## Os03g0784700 (Ferredoxin--NADP reductase, root isozyme, chloroplastic), Oryza sativa [P41345]

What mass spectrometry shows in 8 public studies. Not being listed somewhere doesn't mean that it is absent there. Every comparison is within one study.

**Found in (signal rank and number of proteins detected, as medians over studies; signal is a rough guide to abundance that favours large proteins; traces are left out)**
leaf (Oryza sativa with Magnaporthe oryzae) — no. 120 of 2300 (1 study)
leaf — no. 600 of 6200 (5 studies, 170 to 1600)
seed — no. 1200 of 6000 (1 study)
shoot — no. 1200 of 4300 (1 study)
cultured cells — no. 780 of 1900 (1 study)
shoot (Oryza sativa with Rhizoctonia solani) — no. 1200 of 4300 (1 study)
seedling — no. 2000 of 4200 (1 study)

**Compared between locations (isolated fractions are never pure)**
Oryza sativa; seed vs leaf: 6.3× lower (n=3)